**Plasmodium falciparum Erythrocyte membrane protein 1, PfEMP1 (PF3D7_0412700) [Q9U0G5]**

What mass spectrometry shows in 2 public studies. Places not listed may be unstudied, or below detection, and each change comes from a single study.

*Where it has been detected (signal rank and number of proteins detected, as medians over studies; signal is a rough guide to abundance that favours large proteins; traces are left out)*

asexual blood stage (Plasmodium falciparum with Homo sapiens): rank 2700 of 5900 (1 study)
gametocytes: rank 3100 of 4700 (1 study)

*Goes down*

DPL deletion vs wild type, day 6, in Plasmodium falciparum IGP2 gametocytes in cultured human red blood cells: 1.5x (n=4)
DPL deletion vs wild type, day 12, in Plasmodium falciparum IGP2 gametocytes in cultured human red blood cells: 1.7x (n=4)